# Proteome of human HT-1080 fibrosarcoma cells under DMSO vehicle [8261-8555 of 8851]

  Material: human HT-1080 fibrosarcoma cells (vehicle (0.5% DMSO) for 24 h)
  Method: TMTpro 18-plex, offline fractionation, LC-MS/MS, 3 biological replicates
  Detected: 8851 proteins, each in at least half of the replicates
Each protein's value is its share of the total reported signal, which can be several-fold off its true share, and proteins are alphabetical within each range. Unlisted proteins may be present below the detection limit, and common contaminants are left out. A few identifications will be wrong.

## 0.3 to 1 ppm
readthrough, histone deacetylase (A0A3B3IRV1); readthrough, Transglutaminase-like domain-containing protein (A0A494C0J7); readthrough, Sushi domain-containing protein (A0A8Q3SIA1); Isoform of Q7Z7G0, ABI family member 3 binding protein (ABI3BP); Ankyrin repeat- and BTB/POZ domain-containing protein 3 (ABTB3); Isoform of O75077, ADAM metallopeptidase domain 23 (ADAM23); A-kinase anchor protein 5 (AKAP5); Aldo-keto reductase family 1 member C1 (AKR1C1); Alpha-ketoglutarate-dependent dioxygenase alkB homolog 7, mitochondrial (ALKBH7); ALS2 C-terminal-like protein (ALS2CL); N-acetylglucosamine-6-phosphate deacetylase (AMDHD2); Ankyrin repeat domain-containing protein 46 (ANKRD46); Androgen receptor (AR); Arf-GAP with Rho-GAP domain, ANK repeat and PH domain-containing protein 2 (ARAP2); Rho GTPase-activating protein 24 (ARHGAP24); Isoform of Q6ZUM4, Rho GTPase-activating protein 27 (ARHGAP27); Rho guanine nucleotide exchange factor 10-like protein (ARHGEF10L); ADP-ribosylation factor-like protein 5B (ARL5B); ADP-ribosylation factor-like protein 6-interacting protein 6 (ARL6IP6); Isoform of P51690, Arylsulfatase L (ARSL); Isoform of Q8NCR0, Hexosyltransferase (B3GALNT2); BBSome complex assembly protein BBS10 (BBS10); Isoform of Q3SYG4, Bardet-Biedl syndrome 9 (BBS9); Breast carcinoma-amplified sequence 4 (BCAS4); Bifunctional apoptosis regulator (BFAR); Biglycan (BGN); Class E basic helix-loop-helix protein 40 (BHLHE40); Basic helix-loop-helix ARNT-like protein 2 (BMAL2).
BMP-binding endothelial regulator protein (BMPER); BLOC-1-related complex subunit 7 (BORCS7); BLOC-1-related complex subunit 8 (BORCS8); Transcription factor IIIB 50 kDa subunit (BRF2); Butyrophilin subfamily 3 member A2 (BTN3A2); Uncharacterized protein C11orf96 (C11orf96); Isoform of Q8TAD7, Chromosome 12 open reading frame 75 (C12orf75); Uncharacterized protein C2orf42 (C2orf42); UPF0462 protein C4orf33 (C4orf33); Carbonic anhydrase 12 (CA12); Carbonic anhydrase 9 (CA9); CDK5 and ABL1 enzyme substrate 1 (CABLES1); Calcium/calmodulin-dependent protein kinase II inhibitor 1 (CAMK2N1); Caspase-10 (CASP10); Cytosolic arginine sensor for mTORC1 subunit 1 (CASTOR1); Chromobox protein homolog 2 (CBX2); Coiled-coil domain-containing protein 134 (CCDC134); Coiled-coil domain-containing protein 136 (CCDC136); Isoform of Q6ZUS6, Coiled-coil domain containing 149 (CCDC149); Isoform of Q0P6D6, Coiled-coil domain containing 15 (CCDC15); Coiled-coil domain-containing protein 174 (CCDC174); Coiled-coil domain-containing protein 32 (CCDC32); Cyclin-I (CCNI); HLA class II histocompatibility antigen gamma chain (CD74); Isoform of Q9BWT1, Cell division cycle associated 7 (CDCA7); Cyclin-dependent kinase inhibitor 1B (CDKN1B); Isoform of Q5SW79, Centrosomal protein 170 (CEP170); Cilia- and flagella-associated protein 418 (CFAP418).
N-chimaerin (CHN1); Carbohydrate sulfotransferase 12 (CHST12); Citramalyl-CoA lyase, mitochondrial (CLYBL); CNK3/IPCEF1 fusion protein (CNK3/IPCEF1); Contactin-1 (CNTN1); COP9 signalosome complex subunit 9 (COPS9); Isoform of Q7Z5Q1, Cytoplasmic polyadenylation element binding protein 2 (CPEB2); Protein cramped-like (CRAMP1); DNA-directed RNA polymerase III subunit RPC9 (CRCP); Cyclic AMP-responsive element-binding protein 3-like protein 2 (CREB3L2); CREB-regulated transcription coactivator 3 (CRTC3); Cysteine/serine-rich nuclear protein 1 (CSRNP1); Isoform of Q96SD1, DNA cross-link repair 1C (DCLRE1C); DNA damage-inducible transcript 4 protein (DDIT4); DNA-binding death effector domain-containing protein 2 (DEDD2); DENN domain-containing protein 1B (DENND1B); DET1 homolog (DET1); Isoform of O75912, Diacylglycerol kinase (DGKI); Diacylglycerol kinase theta (DGKQ); Isoform of Q5T7M9, Divergent protein kinase domain 1A (DIPK1A); Disks large homolog 3 (DLG3); Dynein axonemal heavy chain 11 (DNAH11); DnaJ homolog subfamily A member 4 (DNAJA4); DnaJ homolog subfamily C member 18 (DNAJC18); Desmocollin-2 (DSC2); Dual specificity protein phosphatase 10 (DUSP10); Cytoplasmic dynein 2 light intermediate chain 1 (DYNC2LI1); Ectodysplasin-A receptor-associated adapter protein (EDARADD).
EGF-containing fibulin-like extracellular matrix protein 2 (EFEMP2); EvC complex member EVC (EVC); Isoform of O95677, Eyes absent homolog (EYA4); Protein FAM117B (FAM117B); Protein FAM72C (FAM72C); Fanconi anemia group F protein (FANCF); Fanconi anemia group M protein (FANCM); F-box/LRR-repeat protein 8 (FBXL8); F-box only protein 34 (FBXO34); L-fucose kinase (FCSK); Fibroblast growth factor 1 (FGF1); FLYWCH family member 2 (FLYWCH2); Forkhead box protein O1 (FOXO1); Frizzled-1 (FZD1); GRB2-associated-binding protein 2 (GAB2); Gamma-aminobutyric acid receptor subunit alpha-3 (GABRA3); Trans-acting T-cell-specific transcription factor GATA-3 (GATA3); GTPase IMAP family member 2 (GIMAP2); Glucocorticoid-induced transcript 1 protein (GLCCI1); Glycine dehydrogenase (decarboxylating), mitochondrial (GLDC); Transcriptional activator GLI3 (GLI3); Guanine nucleotide-binding protein G(I)/G(S)/G(O) subunit gamma-4 (GNG4); Isoform of Q86WP2, GC-rich promoter binding protein 1 (GPBP1); GRAM domain-containing protein 2B (GRAMD2B); Isoform of Q92664, Transcription factor IIIA (GTF3A); Very-long-chain (3R)-3-hydroxyacyl-CoA dehydratase 1 (HACD1); HUWE1-associated protein modifying stress responses 1 (HAPSTR1); Putative nuclease HARBI1 (HARBI1).
Polyamine deacetylase HDAC10 (HDAC10); Histone deacetylase 9 (HDAC9); Haloacid dehalogenase-like hydrolase domain-containing protein 3 (HDHD3); Headcase protein homolog (HECA); Histone H4 transcription factor (HINFP); Homeodomain-interacting protein kinase 1 (HIPK1); Heparan sulfate glucosamine 3-O-sulfotransferase 3A1 (HS3ST3A1); Gamma-interferon-inducible lysosomal thiol reductase (IFI30); Interferon-induced protein with tetratricopeptide repeats 2 (IFIT2); Insulin-like growth factor-binding protein 3 (IGFBP3); Insulin-like growth factor-binding protein 5 (IGFBP5); Interleukin-31 receptor subunit alpha (IL31RA); Interleukin-7 receptor subunit alpha (IL7R); Inositol polyphosphate 4-phosphatase type II (INPP4B); Inositol hexakisphosphate kinase 2 (IP6K2); Inositol polyphosphate multikinase (IPMK); BTB/POZ domain-containing protein KCTD14 (KCTD14); BTB/POZ domain-containing protein KCTD6 (KCTD6); Bifunctional peptidase and arginyl-hydroxylase JMJD5 (KDM8); Kinesin-like protein KIF24 (KIF24); Kinesin-like protein KIF26B (KIF26B); Krueppel-like factor 12 (KLF12); Krueppel-like factor 6 (KLF6); Kelch domain-containing protein 2 (KLHDC2); Kelch-like protein 29 (KLHL29); Histone-lysine N-methyltransferase KMT5C (KMT5C); Lysine-rich coiled-coil protein 1 (KRCC1); Layilin (LAYN).
Protein LDOC1 (LDOC1); LIM domain kinase 2 (LIMK2); Leucine-rich repeat and immunoglobulin-like domain-containing nogo receptor-interacting protein 1 (LINGO1); Endothelial lipase (LIPG); Leucine-rich repeats and immunoglobulin-like domains protein 3 (LRIG3); Isoform of P42704, Leucine rich pentatricopeptide repeat containing (LRPPRC); Leucine-rich repeat-containing protein 45 (LRRC45); Mitogen-activated protein kinase 11 (MAPK11); Histone-lysine N-methyltransferase MECOM (MECOM); Mediator of RNA polymerase II transcription subunit 18 (MED18); RNA-binding protein MEX3B (MEX3B); Isoform of Q504T8, Midnolin (MIDN); Ubiquitin carboxyl-terminal hydrolase MINDY-1 (MINDY1); Tectonic-like complex member MKS1 (MKS1); DNA mismatch repair protein Mlh3 (MLH3); MAGUK p55 subfamily member 4 (MPP4); Metallothionein-1A (MT1A); Maturin (MTURN); Myosin-11 (MYH11); Myosin-6 (MYH6); Isoform of P60660, Myosin light chain 6 (MYL6); Unconventional myosin-XVIIIb (MYO18B); Myelin regulatory factor (MYRF); NAD kinase (NADK); N-acetylaspartate synthetase (NAT8L); NBPF family member NBPF1 (NBPF1); Protein NDRG2 (NDRG2); Serine/threonine-protein kinase Nek11 (NEK11).
Nuclear transcription factor Y subunit alpha (NFYA); Nitric oxide synthase 3 (NOS3); Nephrocystin-4 (NPHP4); Nuclear receptor subfamily 4 group A member 2 (NR4A2); Neurogranin (NRGN); tRNA (cytosine(34)-C(5))-methyltransferase, mitochondrial (NSUN3); Isoform of Q16625, Occludin (OCLN); Mimecan (OGN); Olfactomedin-like protein 3 (OLFML3); Isoform of Q8IYS5, Osteoclast associated Ig-like receptor (OSCAR); Oxidative stress-induced growth inhibitor 1 (OSGIN1); Serine/threonine-protein kinase PAK 3 (PAK3); Membrane progestin receptor alpha (PAQR7); Protocadherin gamma-B3 (PCDHGB3); Procollagen C-endopeptidase enhancer 2 (PCOLCE2); 3',5'-cyclic-AMP phosphodiesterase 4A (PDE4A); All trans-polyprenyl-diphosphate synthase PDSS2 (PDSS2); GPI-N-acetylgalactosamine transferase PGAP4 (PGAP4); Pleckstrin homology-like domain family B member 3 (PHLDB3); Polycystin-1 (PKD1); cAMP-dependent protein kinase inhibitor alpha (PKIA); Pleckstrin homology domain-containing family G member 1 (PLEKHG1); Pleckstrin homology domain-containing family G member 2 (PLEKHG2); Pleckstrin homology domain-containing family N member 1 (PLEKHN1); Phospholipid phosphatase 4 (PLPP4); Protein TMEPAI (PMEPA1); DNA polymerase eta (POLH); DNA polymerase theta (POLQ).
Putative beta-actin-like protein 3 (POTEKP); Phosphopantothenoylcysteine decarboxylase (PPCDC); Protein phosphatase 1E (PPM1E); Neurabin-1 (PPP1R9A); Proline-rich protein 5-like (PRR5L); Transmembrane gamma-carboxyglutamic acid protein 1 (PRRG1); Tyrosine-protein phosphatase non-receptor type 21 (PTPN21); Isoform of P23467, protein-tyrosine-phosphatase (PTPRB); Isoform of O95199, RCC1 and BTB domain containing protein 2 (RCBTB2); RalBP1-associated Eps domain-containing protein 2 (REPS2); Ret finger protein-like 4A (RFPL4A); Regucalcin (RGN); Rho-related GTP-binding protein RhoQ (RHOQ); E3 ubiquitin-protein ligase Arkadia (RNF111); E3 ubiquitin-protein ligase RNF146 (RNF146); E3 ubiquitin-protein ligase RNF185 (RNF185); Isoform of P62841, 40S ribosomal protein S15 (RPS15); Protein Bop (RTL10); RUN domain-containing protein 1 (RUNDC1); Sphingosine 1-phosphate receptor 1 (S1PR1); Vesicle-trafficking protein SEC22a (SEC22A); Serine/threonine-protein kinase Sgk3 (SGK3); Phosphatidylcholine:ceramide cholinephosphotransferase 2 (SGMS2); Protein Shroom4 (SHROOM4); SUMO-interacting motif-containing protein 1 (SIMC1); SLAM family member 7 (SLAMF7); Isoform of P49281, Solute carrier family 11 member 2 (SLC11A2); MFS-type transporter SLC18B1 (SLC18B1).
Mitochondrial adenyl nucleotide antiporter SLC25A23 (SLC25A23); Solute carrier family 35 member F3 (SLC35F3); Sodium/hydrogen exchanger 8 (SLC9A8); Sodium/hydrogen exchanger 9B2 (SLC9B2); Solute carrier organic anion transporter family member 2A1 (SLCO2A1); Essential MCU regulator, mitochondrial (SMDT1); Spermine oxidase (SMOX); Isoform of Q9Y343, Sorting nexin 24 (SNX24); Suppressor of cytokine signaling 6 (SOCS6); Spindlin-3 (SPIN3); Protein spinster homolog 3 (SPNS3); Testican-2 (SPOCK2); Signal peptide peptidase-like 2B (SPPL2B); SREBP regulating gene protein (SPRING1); DNA-dependent metalloprotease SPRTN (SPRTN); Isoform of Q9C0H9, SRC kinase signaling inhibitor 1 (SRCIN1); SLIT-ROBO Rho GTPase-activating protein 2C (SRGAP2C); SRR1-like protein (SRRD); StAR-related lipid transfer protein 4 (STARD4); Syntaxin-17 (STX17); TBC1 domain family member 22B (TBC1D22B); TBCC domain-containing protein 1 (TBCCD1); Thromboxane-A synthase (TBXAS1); Tectonic-2 (TCTN2); Tigger transposable element-derived protein 5 (TIGD5); Tubulointerstitial nephritis antigen-like (TINAGL1); Transmembrane protein 101 (TMEM101); Transmembrane protein 128 (TMEM128).
Transmembrane protein 248 (TMEM248); Protein O-mannosyl-transferase TMEM260 (TMEM260); Tumor necrosis factor receptor superfamily member 9 (TNFRSF9); Two pore channel protein 2 (TPCN2); Isoform of Q16890, TPD52 like 1 (TPD52L1); tRNA (adenine(37)-N6)-methyltransferase (TRMO); Teashirt homolog 1 (TSHZ1); Testis-specific Y-encoded-like protein 2 (TSPYL2); Tubulin monoglutamylase TTLL4 (TTLL4); Ubinuclein-2 (UBN2); RING finger protein 37 (UBOX5); Serine/threonine-protein kinase ULK4 (ULK4); Uracil-DNA glycosylase (UNG); Ubiquitin carboxyl-terminal hydrolase 37 (USP37); Ubiquitin carboxyl-terminal hydrolase 45 (USP45); Protein N-lysine methyltransferase METTL21D (VCPKMT); Isoform of P15692, Vascular endothelial growth factor A (VEGFA); WD and tetratricopeptide repeats protein 1 (WDTC1); Carbohydrate deacetylase (YDJC); Isoform of Q8IYP9, Palmitoyltransferase (ZDHHC23); Protein zer-1 homolog (ZER1); Zinc finger protein ZFPM2 (ZFPM2); Zinc finger MYM-type protein 5 (ZMYM5); Zinc finger protein 155 (ZNF155); Zinc finger protein 169 (ZNF169); Zinc finger protein 200 (ZNF200); Zinc finger protein 235 (ZNF235); Zinc finger protein 317 (ZNF317).
Isoform of Q06730, Zinc finger protein 33A (ZNF33A); Zinc finger protein 362 (ZNF362); Zinc finger protein 441 (ZNF441); Zinc finger protein 503 (ZNF503); Zinc finger protein 544 (ZNF544); Isoform of E7ETH6, Zinc finger protein 587B (ZNF587B); Zinc finger protein 689 (ZNF689); Zinc finger protein 697 (ZNF697); Zinc finger protein 710 (ZNF710); Zinc finger protein 776 (ZNF776); Zinc finger protein 8 (ZNF8); DNA annealing helicase and endonuclease ZRANB3 (ZRANB3); U2 small nuclear ribonucleoprotein auxiliary factor 35 kDa subunit-related protein 1 (ZRSR2P1); Zinc finger and SCAN domain-containing protein 20 (ZSCAN20); Zinc finger and SCAN domain-containing protein 21 (ZSCAN21).